**Bos taurus ADAMTSL4 (ADAMTS like 4)**

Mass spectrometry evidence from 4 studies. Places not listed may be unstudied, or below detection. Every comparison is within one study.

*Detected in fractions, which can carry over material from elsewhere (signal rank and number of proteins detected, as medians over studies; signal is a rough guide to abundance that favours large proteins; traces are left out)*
- blood serum, filter-retained particles	no. 270 of 1100 (1 study)

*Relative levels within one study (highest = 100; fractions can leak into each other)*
- ovarian cortex decellularized extracellular matrix 100, oviduct decellularized extracellular matrix 36, ovarian medulla decellularized extracellular matrix 28

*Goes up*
- culture medium of knee articular cartilage explants from 1-2-week-old calves | TNFα/IL-6/sIL-6R cytokines vs untreated | 3x (n=3)
- culture medium of knee articular cartilage explants from 1-2-week-old calves | injury plus cytokines vs untreated | 4.2x (n=3)
- culture medium of knee articular cartilage explants from 1-2-week-old calves | dexamethasone vs untreated | 1.7x (n=3)
- primary bovine myoblast lines derived from skeletal muscle and expanded in culture | conventional differentiation medium vs undifferentiated myoblasts in myoblast medium | 2.1x (n=2)

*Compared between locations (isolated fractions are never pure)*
- Bos taurus decellularized extracellular matrix | ovarian cortex vs ovarian medulla | 3.5x higher (n=10)